Title: PBANKA_1302800 (thioredoxin peroxidase 1) in Plasmodium berghei

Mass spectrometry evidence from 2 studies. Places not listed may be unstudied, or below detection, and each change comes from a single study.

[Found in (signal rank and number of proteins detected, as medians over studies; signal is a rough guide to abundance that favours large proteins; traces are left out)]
zygotes  #20 of 1200 (1 study)
salivary gland (Anopheles gambiae with Plasmodium berghei)  #390 of 3000 (1 study)

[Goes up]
Plasmodium berghei infection vs uninfected, in salivary glands of adult female Anopheles gambiae mosquitoes: quantified only in P. berghei infected (n=3)